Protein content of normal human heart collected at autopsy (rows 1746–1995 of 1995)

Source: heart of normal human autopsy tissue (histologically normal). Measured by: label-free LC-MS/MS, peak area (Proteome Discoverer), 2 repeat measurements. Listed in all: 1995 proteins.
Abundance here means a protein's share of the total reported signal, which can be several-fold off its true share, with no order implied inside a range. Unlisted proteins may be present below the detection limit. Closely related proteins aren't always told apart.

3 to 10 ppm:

| Gene name | Description |
| --- | --- |
| ABCD3 | ATP-binding cassette sub-family D member 3 |
| ABRACL | Costars family protein ABRACL |
| ACLY | ATP-citrate synthase |
| ACP2 | Lysosomal acid phosphatase |
| ACSL3 | Fatty acid CoA ligase Acsl3 |
| ADD3 | Gamma-adducin |
| AFG2A | ATPase family gene 2 protein homolog A |
| ALDH3B1 | Aldehyde dehydrogenase family 3 member B1 |
| ARPC1A | Actin-related protein 2/3 complex subunit 1A |
| ARPC1B | Actin-related protein 2/3 complex subunit 1B |
| BAG6 | Large proline-rich protein BAG6 |
| BANF1 | Barrier-to-autointegration factor |
| C2orf88 | Small membrane A-kinase anchor protein |
| C8B | Complement component C8 beta chain |
| CAND2 | Cullin-associated NEDD8-dissociated protein 2 |
| CARD19 | Caspase recruitment domain-containing protein 19 |
| CD151 | CD151 antigen |
| CD55 | Complement decay-accelerating factor |
| CFHR1 | Complement factor H-related protein 1 |
| CFHR2 | Complement factor H-related protein 2 |
| CHCHD4 | Mitochondrial intermembrane space import and assembly protein 40 |
| CLASP1 | CLIP-associating protein 1 |
| CLASP2 | CLIP-associating protein 2 |
| CLUH | Clustered mitochondria protein homolog |
| COPS2 | COP9 signalosome complex subunit 2 |
| CORO6 | Coronin-6 |
| CPNE1 | Copine-1 |
| CSNK1A1 | Casein kinase I isoform alpha |
| CSNK2A1 | Casein kinase II subunit alpha |
| CSNK2B | Casein kinase II subunit beta |
| CTTN | Src substrate cortactin |
| CUL1 | Cullin-1 |
| DAAM1 | Disheveled-associated activator of morphogenesis 1 |
| DAAM2 | Disheveled-associated activator of morphogenesis 2 |
| DAP3 | Small ribosomal subunit protein mS29 |
| DCAF4 | DDB1- and CUL4-associated factor 4 |
| DDX17 | Probable ATP-dependent RNA helicase DDX17 |
| DDX5 | Probable ATP-dependent RNA helicase DDX5 |
| DMAC2L | ATP synthase subunit s, mitochondrial |
| DNAJC10 | DnaJ homolog subfamily C member 10 |
| DNLZ | DNL-type zinc finger protein |
| DOHH | Deoxyhypusine hydroxylase |
| DYNC1LI1 | Cytoplasmic dynein 1 light intermediate chain 1 |
| DYNLT3 | Dynein light chain Tctex-type 3 |
| EEA1 | Early endosome antigen 1 |
| EGFLAM | Pikachurin |
| EIF3C | Eukaryotic translation initiation factor 3 subunit C |
| EIF3H | Eukaryotic translation initiation factor 3 subunit H |
| EIF3I | Eukaryotic translation initiation factor 3 subunit I |
| EIF4E | Eukaryotic translation initiation factor 4E |
| ELOB | Elongin-B |
| EMC1 | ER membrane protein complex subunit 1 |
| ENDOD1 | Endonuclease domain-containing 1 protein |
| ENPP4 | Bis(5'-adenosyl)-triphosphatase ENPP4 |
| ENPP7 | Ectonucleotide pyrophosphatase/phosphodiesterase family member 7 |
| EPB42 | Protein 4.2 |
| EPN2 | Epsin-2 |
| EPS15L1 | Epidermal growth factor receptor substrate 15-like 1 |
| ERGIC1 | Endoplasmic reticulum-Golgi intermediate compartment protein 1 |
| ERLIN1 | Erlin-1 |
| FAM98A | Protein FAM98A |
| FLAD1 | FAD synthase |
| FN3KRP | Ketosamine-3-kinase |
| GMFB | Glia maturation factor beta |
| GMPPA | Mannose-1-phosphate guanylyltransferase regulatory subunit alpha |
| GUCY1B1 | Guanylate cyclase soluble subunit beta-1 |
| HDGFL2 | Hepatoma-derived growth factor-related protein 2 |
| HSPA12B | Heat shock 70 kDa protein 12B |
| IAH1 | Isoamyl acetate-hydrolyzing esterase 1 homolog |
| IDE | Insulin-degrading enzyme |
| IDI1 | Isopentenyl-diphosphate Delta-isomerase 1 |
| IGF2R | Cation-independent mannose-6-phosphate receptor |
| ILF3 | Interleukin enhancer-binding factor 3 |
| IST1 | IST1 homolog |
| ITGA1 | Integrin alpha-1 |
| ITGA6 | Integrin alpha-6 |
| ITIH3 | Inter-alpha-trypsin inhibitor heavy chain H3 |
| JMJD7 | Bifunctional peptidase and (3S)-lysyl hydroxylase JMJD7 |
| KANK2 | KN motif and ankyrin repeat domain-containing protein 2 |
| KARS1 | Lysine--tRNA ligase |
| KIF27 | Kinesin-like protein KIF27 |
| LAMA3 | Laminin subunit alpha-3 |
| LINGO1 | Leucine-rich repeat and immunoglobulin-like domain-containing nogo receptor-interacting protein 1 |
| LRRC8A | Volume-regulated anion channel subunit LRRC8A |
| LTBP4 | Latent-transforming growth factor beta-binding protein 4 |
| MANBA | Beta-mannosidase |
| MAPRE1 | Microtubule-associated protein RP/EB family member 1 |
| MDP1 | Magnesium-dependent phosphatase 1 |
| MRAS | Ras-related protein M-Ras |
| MRPS14 | Small ribosomal subunit protein uS14m |
| MRPS31 | Small ribosomal subunit protein mS31 |
| NAA25 | N-alpha-acetyltransferase 25, NatB auxiliary subunit |
| NAMPT | Nicotinamide phosphoribosyltransferase |
| NARS1 | Asparagine--tRNA ligase, cytoplasmic |
| NDRG1 | Protein NDRG1 |
| NOL3 | Nucleolar protein 3 |
| NPLOC4 | Nuclear protein localization protein 4 homolog |
| NRAP | Nebulin-related-anchoring protein |
| PAIP1 | Polyadenylate-binding protein-interacting protein 1 |
| PAK2 | Serine/threonine-protein kinase PAK 2 |
| PATJ | InaD-like protein |
| PFAS | Phosphoribosylformylglycinamidine synthase |
| PFKFB4 | 6-phosphofructo-2-kinase/fructose-2,6-bisphosphatase 4 |
| PHYHIP | Phytanoyl-CoA hydroxylase-interacting protein |
| PLPP3 | Phospholipid phosphatase 3 |
| PPP2R5C | Serine/threonine-protein phosphatase 2A 56 kDa regulatory subunit gamma isoform |
| PPP2R5D | Serine/threonine-protein phosphatase 2A 56 kDa regulatory subunit delta isoform |
| PPP4C | Serine/threonine-protein phosphatase 4 catalytic subunit |
| PTPA | Serine/threonine-protein phosphatase 2A activator |
| PUDP | Pseudouridine-5'-phosphatase |
| RAD23A | UV excision repair protein RAD23 homolog A |
| RALY | RNA-binding protein Raly |
| RALYL | RNA-binding Raly-like protein |
| RASIP1 | Ras-interacting protein 1 |
| RPS25 | Small ribosomal subunit protein eS25 |
| SEPTIN10 | Septin-10 |
| SF3B1 | Splicing factor 3B subunit 1 |
| SLC25A42 | Mitochondrial coenzyme A transporter SLC25A42 |
| SPARCL1 | SPARC-like protein 1 |
| SPEG | Striated muscle preferentially expressed protein kinase |
| STRAP | Serine-threonine kinase receptor-associated protein |
| SUB1 | Activated RNA polymerase II transcriptional coactivator p15 |
| THAP4 | Peroxynitrite isomerase THAP4 |
| TMEM120A | Transmembrane protein 120A |
| TTC38 | Tetratricopeptide repeat protein 38 |
| TXNDC12 | Thioredoxin domain-containing protein 12 |
| TXNRD2 | Thioredoxin reductase 2, mitochondrial |
| UBR4 | E3 ubiquitin-protein ligase UBR4 |
| VASP | Vasodilator-stimulated phosphoprotein |
| VPS25 | Vacuolar protein-sorting-associated protein 25 |
| VPS45 | Vacuolar protein sorting-associated protein 45 |
| YBX3 | Y-box-binding protein 3 |

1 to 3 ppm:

| Gene name | Protein |
| --- | --- |
| AARS1 | Alanine--tRNA ligase, cytoplasmic |
| ABCA1 | Phospholipid-transporting ATPase ABCA1 |
| ACAD10 | Acyl-CoA dehydrogenase family member 10 |
| ACOX3 | Peroxisomal acyl-coenzyme A oxidase 3 |
| ARCN1 | Coatomer subunit delta |
| ARMCX1 | Armadillo repeat-containing X-linked protein 1 |
| ARMCX2 | Armadillo repeat-containing X-linked protein 2 |
| AZIN2 | Antizyme inhibitor 2 |
| C4BPA | C4b-binding protein alpha chain |
| CAB39 | Calcium-binding protein 39 |
| CD109 | CD109 antigen |
| CD2AP | CD2-associated protein |
| CHID1 | Chitinase domain-containing protein 1 |
| CHMP4B | Charged multivesicular body protein 4b |
| CHMP7 | Charged multivesicular body protein 7 |
| CLIP1 | CAP-Gly domain-containing linker protein 1 |
| COA4 | Cytochrome c oxidase assembly factor 4 homolog, mitochondrial |
| COMMD3 | COMM domain-containing protein 3 |
| DHRS7B | Dehydrogenase/reductase SDR family member 7B |
| DHTKD1 | 2-oxoadipate dehydrogenase complex component E1 |
| DYNLT1 | Dynein light chain Tctex-type 1 |
| EARS2 | Nondiscriminating glutamyl-tRNA synthetase EARS2, mitochondrial |
| ECPAS | Proteasome adapter and scaffold protein ECM29 |
| ENPEP | Glutamyl aminopeptidase |
| EPG5 | Ectopic P granules protein 5 homolog |
| ERLIN2 | Erlin-2 |
| ESAM | Endothelial cell-selective adhesion molecule |
| ETFRF1 | Electron transfer flavoprotein regulatory factor 1 |
| FAM136A | Protein FAM136A |
| FAM184B | Protein FAM184B |
| FKBP8 | Peptidyl-prolyl cis-trans isomerase FKBP8 |
| FNTA | Protein farnesyltransferase/geranylgeranyltransferase type-1 subunit alpha |
| G3BP1 | Ras GTPase-activating protein-binding protein 1 |
| GBP1 | Guanylate-binding protein 1 |
| GBP2 | Guanylate-binding protein 2 |
| GCN1 | Stalled ribosome sensor GCN1 |
| GFM1 | Elongation factor G, mitochondrial |
| GLG1 | Golgi apparatus protein 1 |
| GMPR2 | GMP reductase 2 |
| GSK3A | Glycogen synthase kinase-3 alpha |
| HARS1 | Histidine--tRNA ligase, cytoplasmic |
| HOOK3 | Protein Hook homolog 3 |
| ISCA2 | Iron-sulfur cluster assembly 2 homolog, mitochondrial |
| LARS1 | Leucine--tRNA ligase, cytoplasmic |
| LMOD2 | Leiomodin-2 |
| LTBP2 | Latent-transforming growth factor beta-binding protein 2 |
| MAVS | Mitochondrial antiviral-signaling protein |
| METAP2 | Methionine aminopeptidase 2 |
| MPDU1 | Mannose-P-dolichol utilization defect 1 protein |
| MRPL22 | Large ribosomal subunit protein uL22m |
| MRPL39 | Large ribosomal subunit protein mL39 |
| MRPL47 | Large ribosomal subunit protein uL29m |
| MRPS23 | Small ribosomal subunit protein mS23 |
| MRPS34 | Small ribosomal subunit protein mS34 |
| MTFR1L | Mitochondrial fission regulator 1-like |
| NAGA | Alpha-N-acetylgalactosaminidase |
| NDUFAF6 | NADH dehydrogenase (ubiquinone) complex I, assembly factor 6 |
| NDUFV3 | NADH dehydrogenase [ubiquinone] flavoprotein 3, mitochondrial |
| NHEJ1 | Non-homologous end-joining factor 1 |
| NIBAN2 | Protein Niban 2 |
| NINL | Ninein-like protein |
| PCYT1A | Choline-phosphate cytidylyltransferase A |
| PDE3A | cGMP-inhibited 3',5'-cyclic phosphodiesterase 3A |
| PHKB | Phosphorylase b kinase regulatory subunit beta |
| PI4KA | Phosphatidylinositol 4-kinase alpha |
| PKHD1L1 | Fibrocystin-L |
| PPOX | Protoporphyrinogen oxidase |
| PPP6R3 | Serine/threonine-protein phosphatase 6 regulatory subunit 3 |
| PSMD8 | 26S proteasome non-ATPase regulatory subunit 8 |
| PTDSS1 | Phosphatidylserine synthase 1 |
| PURB | Transcriptional regulator protein Pur-beta |
| RAB3GAP1 | Rab3 GTPase-activating protein catalytic subunit |
| RBFOX1 | RNA binding protein fox-1 homolog 1 |
| RBFOX3 | RNA binding protein fox-1 homolog 3 |
| RCSD1 | CapZ-interacting protein |
| RPS4Y1 | Small ribosomal subunit protein eS4, Y isoform 1 |
| RPTOR | Regulatory-associated protein of mTOR |
| RTCA | RNA 3'-terminal phosphate cyclase |
| SAA2 | Serum amyloid A-2 protein |
| SCLY | Selenocysteine lyase |
| SCN5A | Sodium channel protein type 5 subunit alpha |
| SEC24A | Protein transport protein Sec24A |
| SEC24B | Protein transport protein Sec24B |
| SHBG | Sex hormone-binding globulin |
| SMARCA4 | SWI/SNF-related matrix-associated actin-dependent regulator of chromatin subfamily A member 4 |
| SNRNP200 | U5 small nuclear ribonucleoprotein 200 kDa helicase |
| STT3B | Dolichyl-diphosphooligosaccharide--protein glycosyltransferase subunit STT3B |
| SUPV3L1 | ATP-dependent RNA helicase SUPV3L1, mitochondrial |
| TBC1D24 | TBC1 domain family member 24 |
| TBRG4 | FAST kinase domain-containing protein 4 |
| TCF7 | Transcription factor 7 |
| TGOLN2 | Trans-Golgi network integral membrane protein 2 |
| THOP1 | Thimet oligopeptidase |
| TIPRL | TIP41-like protein |
| TOGARAM2 | TOG array regulator of axonemal microtubules protein 2 |
| TP53RK | EKC/KEOPS complex subunit TP53RK |
| TRHDE | Thyrotropin-releasing hormone-degrading ectoenzyme |
| TRIM25 | E3 ubiquitin/ISG15 ligase TRIM25 |
| UBAP2L | Ubiquitin-associated protein 2-like |
| UBE2H | Ubiquitin-conjugating enzyme E2 H |
| UFL1 | E3 UFM1-protein ligase 1 |
| UPF1 | Regulator of nonsense transcripts 1 |
| VPS35L | VPS35 endosomal protein-sorting factor-like |
| WDR77 | Methylosome protein WDR77 |
| XIRP2 | Xin actin-binding repeat-containing protein 2 |

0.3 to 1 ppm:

| Gene name | Protein |
| --- | --- |
| FCSK | L-fucose kinase |
| FLII | Protein flightless-1 homolog |
| HTD2 | Hydroxyacyl-thioester dehydratase type 2, mitochondrial |
| KPNA1 | Importin subunit alpha-5 |
| MOCS2 | Molybdopterin synthase sulfur carrier subunit |
| NDUFAF7 | Protein arginine methyltransferase NDUFAF7, mitochondrial |
| NUP133 | Nuclear pore complex protein Nup133 |
| PRKAG1 | 5'-AMP-activated protein kinase subunit gamma-1 |
| PXDN | Peroxidasin homolog |
| SCYL2 | SCY1-like protein 2 |
| SRP72 | Signal recognition particle subunit SRP72 |
| TRIR | Telomerase RNA component interacting RNase |
| USP15 | Ubiquitin carboxyl-terminal hydrolase 15 |